## Autoinducer 2 import ATP-binding protein LsrA (lsrA), Escherichia coli

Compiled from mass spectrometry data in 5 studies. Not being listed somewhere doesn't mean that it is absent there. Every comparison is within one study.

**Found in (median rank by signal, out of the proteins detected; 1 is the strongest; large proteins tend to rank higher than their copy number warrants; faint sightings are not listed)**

biofilm  rank 1200 of 2400 (1 study)
cultured cells  rank 1500 of 2500 (2 studies, 1400 to 1500)

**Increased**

tolC ybjP double deletion vs wild type, stationary phase [Escherichia coli BW25113 cells grown in Mueller Hinton broth, stationary phase]: 1.6x (n=3)

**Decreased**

lon E240K suppressor vs rnpA49 parent, both at 30 C [Escherichia coli K-12 MG1655 cultures]: 2.4x (n=2)
lon E240K suppressor vs rnpA49 parent, both at 40 C [Escherichia coli K-12 MG1655 cultures]: 2.8x (n=2)
5x rnpA49 amplification vs rnpA49 parent, both at 30 C [Escherichia coli K-12 MG1655 cultures]: 1.8x (n=2)
5x rnpA49 amplification vs rnpA49 parent, both at 40 C [Escherichia coli K-12 MG1655 cultures]: 2.1x (n=2)